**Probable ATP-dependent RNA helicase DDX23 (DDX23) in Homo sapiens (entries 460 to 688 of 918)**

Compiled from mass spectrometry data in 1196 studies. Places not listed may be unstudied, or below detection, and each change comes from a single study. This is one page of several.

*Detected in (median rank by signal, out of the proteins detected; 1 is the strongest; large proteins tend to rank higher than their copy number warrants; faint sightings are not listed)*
• iPSC-derived cortical neurons: rank 1600 of 5500 (2 studies, 1500 to 1600)
• A549-ACE2 cells (Homo sapiens with Severe acute respiratory syndrome-related coronavirus): rank 1600 of 5700 (1 study)
• SEM cells: rank 1900 of 8100 (1 study)
• hepatic stellate cells: rank 1700 of 6400 (1 study)
• nasal epithelium ALI culture: rank 1400 of 4300 (1 study)
• regulatory T cells: rank 1200 of 3100 (1 study)
• C3A cells: rank 1300 of 3400 (1 study)
• SK-MEL-239 cells: rank 1500 of 4700 (1 study)
• iPSC-derived microglia: rank 1700 of 6500 (3 studies, 890 to 2100)
• enteroids: rank 1700 of 6300 (1 study)
• U251 cells: rank 1600 of 5400 (3 studies, 1000 to 1800)
• HPAF-II cells: rank 1100 of 2700 (3 studies, 1100 to 1200)
• colon organoids: rank 1300 of 3300 (3 studies, 980 to 1500)
• DKFZ-BT40 cells: rank 1600 of 5600 (1 study)
• HCT-15 cells: rank 1700 of 5900 (2 studies, 270 to 3100)
• coronary artery endothelial cells: rank 1500 of 4700 (3 studies, 1000 to 1600)
• BEAS-2B cells: rank 1600 of 5200 (2 studies, 1300 to 1800)
• limbal epithelial stem cells: rank 1400 of 4100 (1 study)
• skeletal muscle fibers: rank 1100 of 2700 (2 studies, 120 to 2100)
• CaOV3 cells: rank 1500 of 5000 (1 study)
• SK-OV-3 cells: rank 1400 of 4400 (4 studies, 1200 to 1800)
• differentiated neural progenitor cells: rank 1700 of 5900 (1 study)
• mammary epithelial and breast cancer cell lines: rank 1400 of 4300 (1 study)
• conventional CD4+ T cells: rank 1200 of 3000 (1 study)
• SCC61 cells: rank 1300 of 3300 (1 study)
• thymus: rank 1200 of 3100 (1 study)
• HBEC3-KT cells: rank 1500 of 4600 (1 study)
• nasal epithelium ALI culture (Homo sapiens with Severe acute respiratory syndrome coronavirus 2): rank 1400 of 4300 (1 study)
• mature monocyte-derived dendritic cells: rank 1400 of 3800 (1 study)
• RPTEC/TERT1 cells: rank 1300 of 3300 (2 studies, 1100 to 1400)
• vertebra: rank 1700 of 5700 (1 study)
• iPSC-derived cardiomyocyte differentiation culture: rank 1500 of 4400 (1 study)
• glioblastoma primary cells: rank 1200 of 3200 (1 study)
• T47D cells: rank 1400 of 4300 (8 studies, middle half 650 to 1800)
• endothelial colony forming cells: rank 2000 of 8300 (1 study)
• NIH:OVCAR-3 cells: rank 1600 of 4900 (1 study)
• MCF7-TR cells: rank 1200 of 3100 (1 study)
• glioblastoma cells: rank 1800 of 6400 (5 studies, 540 to 2000)
• SK-MEL-147 cells: rank 2000 of 8000 (1 study)
• skull: rank 1500 of 4200 (2 studies, 1300 to 1600)
• MelJuSo cells: rank 1600 of 5000 (2 studies, 1000 to 2200)
• SCC-25 cells: rank 1300 of 3300 (1 study)
• trophoblast stem cells: rank 1600 of 5200 (2 studies, 1600 to 1700)
• THP-1 macrophages: rank 1700 of 5500 (5 studies, 1100 to 3100)
• gingival fibroblasts (Homo sapiens with Human alphaherpesvirus 1): rank 1600 of 5200 (1 study)
• metastatic pancreatic ductal adenocarcinoma tumor: rank 1900 of 7000 (1 study)
• endothelial cells: rank 1200 of 2700 (2 studies, 590 to 1800)
• AMO-1 cells: rank 1400 of 3900 (2 studies, 950 to 1900)
• ChiPS4 cells: rank 1400 of 3900 (1 study)
• trophectoderm stem cells: rank 1300 of 3000 (1 study)
• WM-266-4 cells: rank 1200 of 2500 (1 study)
• hTERT RPE-1 cells: rank 2000 of 7100 (3 studies, 800 to 2100)
• DKFZ-BT66 cells: rank 1800 of 5700 (1 study)
• NCI-H1650 cells: rank 1400 of 3300 (1 study)
• monocyte-derived mature dendritic cells (Homo sapiens with Human alphaherpesvirus 1): rank 1500 of 3900 (1 study)
• A431/CCKBR cells: rank 1400 of 3500 (1 study)
• articular chondrocytes: rank 2000 of 7200 (1 study)
• SQ20B cells: rank 1300 of 3200 (1 study)
• HEK293A cells: rank 1600 of 4400 (1 study)
• colon: rank 1600 of 4400 (3 studies, 1200 to 2800)
• transplanted colon organoids: rank 1600 of 4700 (1 study)
• dermal lymphatic endothelial cells: rank 1600 of 4600 (1 study)
• HFFF-TERT fibroblasts (Homo sapiens with human cytomegalovirus): rank 1800 of 5800 (1 study)
• Caki-1 cells: rank 1400 of 3400 (1 study)
• BT40 cells: rank 1600 of 4600 (1 study)
• Purkinje cells: rank 1400 of 3400 (1 study)
• iPS cells: rank 1500 of 3800 (4 studies, 1100 to 1600)
• LPS141 cells: rank 2000 of 6600 (1 study)
• epidermis of skin equivalent: rank 1500 of 3700 (1 study)
• monocyte-derived mature dendritic cells (Homo sapiens with Human alphaherpesvirus 2): rank 1500 of 3900 (1 study)
• Caki-2 cells: rank 1400 of 3300 (1 study)
• NCI-H2030 cells: rank 1800 of 5600 (2 studies, 1800 to 1900)
• dermal fibroblasts: rank 1800 of 5700 (8 studies, middle half 1600 to 2100)
• SNU-387 cells: rank 1900 of 6300 (2 studies, 1900 to 2000)
• LGG275 astrocytoma cells: rank 1800 of 5300 (1 study)
• pancreatic stroma: rank 1800 of 5300 (1 study)
• NCM460 cells: rank 900 of 1300 (1 study)
• breast: rank 2000 of 6600 (2 studies, 640 to 3300)
• podocytes: rank 1300 of 2700 (2 studies, 970 to 1600)
• coronary artery smooth muscle cells: rank 1600 of 4000 (1 study)
• NCI-H838 cells: rank 1400 of 3100 (1 study)
• RT-112 cells: rank 1300 of 2600 (2 studies, 1000 to 1500)
• bone marrow stromal stem cells: rank 1500 of 3700 (1 study)
• UPMM2 cells: rank 1400 of 3000 (1 study)
• cardiac organoids: rank 1800 of 5200 (2 studies, 1400 to 2200)
• glioblastoma stem cells: rank 1200 of 2500 (1 study)
• keratinocytes: rank 1600 of 4200 (4 studies, 1600 to 1700)
• OVSAHO cells: rank 1800 of 5000 (1 study)
• intrahepatic cholangiocarcinoma cell lines: rank 1300 of 2700 (1 study)
• iPSC-derived cardiomyocytes: rank 1900 of 6000 (7 studies, 980 to 2600)
• 2102Ep cells: rank 1400 of 3200 (1 study)
• dentate gyrus: rank 1800 of 4900 (1 study)
• H4 cells: rank 1800 of 5100 (1 study)
• SK-MEL-2 cells: rank 2100 of 6600 (1 study)
• H1944 cells: rank 1300 of 2700 (1 study)
• monocyte-derived mature dendritic cells: rank 1600 of 3900 (1 study)
• skin fibroblasts: rank 1700 of 4500 (6 studies, 1400 to 3500)
• pancreatic duct-like organoids: rank 1800 of 5200 (2 studies, 770 to 2900)
• exocrine pancreas parenchyma: rank 2000 of 5900 (1 study)
• patient-derived tumoroids: rank 2100 of 6600 (1 study)
• hematopoietic stem cells: rank 1500 of 3500 (1 study)
• OE19 cells: rank 1500 of 3200 (1 study)
• THP-1 cells (Homo sapiens with Semliki Forest virus): rank 1800 of 4900 (1 study)
• thyroid gland: rank 1700 of 4100 (2 studies, 1600 to 1800)
• intestinal organoid monolayers (Homo sapiens with microbial community): rank 2100 of 6300 (1 study)
• CD8+ T cells: rank 1400 of 2800 (2 studies, 1300 to 1500)
• OCI cells: rank 1400 of 2900 (1 study)
• RMG-1 cells: rank 1300 of 2500 (1 study)
• WPMY-1 cells: rank 1500 of 3100 (1 study)
• pheochromocytoma cells: rank 1600 of 3600 (1 study)
• lung tumor: rank 1800 of 4700 (5 studies, 1600 to 2100)
• Huh7 cells (Homo sapiens with Dengue virus): rank 1100 of 1800 (1 study)
• prostate cancer organoids: rank 2200 of 7100 (1 study)
• liver metastasis: rank 2200 of 7000 (1 study)
• lung: rank 1900 of 5300 (6 studies, 790 to 2700)
• KURAMOCHI cells: rank 1900 of 5100 (1 study)
• neutrophils: rank 1500 of 3200 (3 studies, 1300 to 2600)
• skin-derived mast cells: rank 1700 of 4100 (1 study)
• A375R cells: rank 2000 of 5600 (1 study)
• NCI-H1975 cells: rank 2000 of 5500 (2 studies, 1200 to 2900)
• mature monocyte-derived dendritic cells (Homo sapiens with human herpesvirus 2): rank 1700 of 3800 (1 study)
• bronchial epithelial cells: rank 1800 of 4600 (2 studies, 1500 to 2200)
• N/TERT keratinocytes: rank 1900 of 4700 (1 study)
• macrophages: rank 1600 of 3600 (2 studies, 820 to 2500)
• BLM cells: rank 2400 of 7700 (1 study)
• teratoma: rank 1600 of 3400 (1 study)
• lung alveoli: rank 1100 of 1700 (1 study)
• Hs 766T cells: rank 1400 of 2700 (1 study)
• monocyte-derived macrophages: rank 2100 of 5700 (6 studies, 1300 to 3300)
• CD8+ T cell clones: rank 1500 of 2800 (1 study)
• JSQ-3 cells: rank 1600 of 3300 (1 study)
• blood neutrophils: rank 1800 of 4300 (5 studies, 1500 to 2300)
• iPSC-derived macrophages: rank 2100 of 5300 (3 studies, 990 to 2100)
• ileum: rank 1700 of 3500 (1 study)
• brain: rank 2100 of 5700 (2 studies, 2000 to 2200)
• 143B cells: rank 1900 of 4500 (1 study)
• ECRF24 cells: rank 1600 of 3300 (1 study)
• HFF-1 cells (Homo sapiens with Monkeypox virus): rank 1600 of 3000 (1 study)
• umbilical cord blood: rank 1300 of 2200 (1 study)
• HFF-1 cells: rank 2000 of 4700 (4 studies, 1200 to 2300)
• epithelial cells: rank 1500 of 2900 (1 study)
• Huh-7 Lunet cells: rank 1500 of 2700 (1 study)
• LNCaP-abl cells: rank 1300 of 1900 (1 study)
• 3D bone model: rank 1700 of 3300 (1 study)
• RCC4 cells: rank 2300 of 6300 (1 study)
• kidney organoids: rank 1800 of 3800 (2 studies, 1700 to 2000)
• OVCAR-8 cells: rank 2400 of 6300 (2 studies, 1400 to 3400)
• craniopharyngioma: rank 1800 of 3600 (1 study)
• H226 cells: rank 1700 of 3100 (1 study)
• ES-2 cells: rank 2100 of 4800 (1 study)
• stem cell-derived islets: rank 2100 of 4700 (1 study)
• BxPC-3 cells: rank 1700 of 3300 (3 studies, 1300 to 1700)
• iPSC-derived midbrain dopaminergic neurons: rank 2500 of 6800 (2 studies, 2100 to 2800)
• tonsil: rank 2100 of 5000 (1 study)
• iPSC-derived endothelial cells: rank 2500 of 6700 (1 study)
• ReN-derived astrocytes: rank 1500 of 2300 (1 study)
• 92-1 cells: rank 1700 of 2900 (1 study)
• granulosa cells: rank 1900 of 4000 (4 studies, 1300 to 2500)
• H1975 cells: rank 1700 of 3000 (1 study)
• luminal progenitor cells: rank 2300 of 5800 (1 study)
• exocrine pancreas: rank 2400 of 5800 (2 studies, 1700 to 3000)
• bronchial epithelial cells (Homo sapiens with Severe acute respiratory syndrome-related coronavirus): rank 2300 of 5400 (1 study)
• imBMEP-A cells: rank 1800 of 3500 (1 study)
• olfactory mucosa: rank 1800 of 3300 (1 study)
• liver spheroids: rank 2400 of 5900 (1 study)
• skin: rank 2000 of 4100 (6 studies, 1600 to 2400)
• low-density neutrophils: rank 1800 of 3200 (1 study)
• adipose tissue mast cells: rank 1700 of 3000 (1 study)
• bronchial epithelial cells (Homo sapiens with Severe acute respiratory syndrome coronavirus 2): rank 2300 of 5400 (1 study)
• intracellular in epithelial cells (Pseudomonas aeruginosa with Homo sapiens): rank 2100 of 4200 (1 study)
• cytotrophoblast progenitor cells: rank 1700 of 2900 (1 study)
• PANC-1 and stellate cell co-culture: rank 1500 of 2200 (1 study)
• cortical neurons: rank 1500 of 2200 (1 study)
• jejunal enteroids: rank 2600 of 6700 (1 study)
• RPE1 cells: rank 2000 of 3800 (4 studies, 1300 to 2300)
• olfactory neuroepithelial cells: rank 1800 of 2900 (1 study)
• intestinal epithelial cell monolayers: rank 2400 of 5500 (1 study)
• liver: rank 2300 of 4900 (13 studies, middle half 1700 to 3300)
• colon goblet cells: rank 2700 of 6800 (1 study)
• cardiac fibroblasts: rank 1600 of 2400 (1 study)
• skin mast cells: rank 1800 of 2900 (1 study)
• PL45 cells: rank 1600 of 2500 (1 study)
• monocytes: rank 1900 of 3400 (2 studies, 1900 to 2000)
• UMRC-2 cells: rank 1600 of 2400 (1 study)
• BeWo b30 cells: rank 2100 of 4000 (1 study)
• KGN cells: rank 2100 of 4100 (3 studies, 1900 to 2800)
• adipose-derived stem cells: rank 1900 of 3100 (1 study)
• colon mucosa: rank 2300 of 4600 (2 studies, 2100 to 2400)
• heart: rank 2000 of 3600 (2 studies, 1200 to 2800)
• IMR-90 cells: rank 2900 of 7500 (1 study)
• spleen: rank 1900 of 3200 (1 study)
• hepatocytes: rank 2400 of 4800 (4 studies, 1700 to 2900)
• skin organoid epidermis: rank 2900 of 7100 (1 study)
• WI-38 cells: rank 1700 of 2500 (1 study)
• myoblasts: rank 2000 of 3400 (1 study)
• organotypic epidermis: rank 2800 of 6700 (1 study)
• MDA-MB-415 cells: rank 2200 of 4000 (1 study)
• jejunal enterocytes: rank 2700 of 6200 (1 study)
• bone marrow mesenchymal stromal cells: rank 2400 of 4800 (2 studies, 2300 to 2500)
• pancreatic stellate cells: rank 2200 of 4200 (1 study)
• HPDE cells: rank 1700 of 2500 (1 study)
• rectal cancer: rank 2200 of 4000 (1 study)
• kidney: rank 2300 of 4200 (4 studies, 1600 to 3100)
• glioblastoma tumor: rank 2000 of 3100 (1 study)
• myoblasts (Homo sapiens with Zika virus): rank 2000 of 3300 (1 study)
• SGBS preadipocytes: rank 1800 of 2600 (1 study)
• white matter: rank 3000 of 6900 (1 study)
• HMEC-1 cells: rank 2100 of 3300 (1 study)
• temporal cortex: rank 2300 of 4300 (1 study)
• internal thoracic artery endothelial cells: rank 2000 of 3000 (1 study)
• blastocyst: rank 2800 of 5800 (1 study)
• Huh7 xenograft tumor (Homo sapiens with Mus musculus): rank 2400 of 4400 (1 study)
• synovial fibroblasts: rank 2900 of 6000 (1 study)
• hepatocyte spheroids: rank 2100 of 3200 (1 study)
• carotid atherosclerotic plaque: rank 2500 of 4400 (1 study)
• HCC1937 cells: rank 2400 of 4100 (1 study)
• bone marrow mesenchymal progenitor cells: rank 2200 of 3500 (1 study)
• right atrium: rank 2700 of 5200 (1 study)
• HEK293T cells (Homo sapiens with Severe acute respiratory syndrome coronavirus 2): rank 2800 of 5200 (1 study)
• microglia: rank 3200 of 7200 (1 study)
• cerebellum: rank 2300 of 3700 (2 studies, 2200 to 2500)
• placental villi: rank 2200 of 3200 (1 study)
• meninges: rank 2100 of 3100 (1 study)
• SCC13 cells: rank 2600 of 4400 (1 study)
• perirhinal cortex: rank 2700 of 4900 (1 study)
• primary hepatocytes: rank 2900 of 5400 (2 studies, 2700 to 3100)
• left ventricle: rank 2900 of 5500 (2 studies, 1800 to 4100)
• SCaBER cells: rank 2900 of 5400 (1 study)
• lung microvascular endothelial cells: rank 2800 of 4600 (1 study)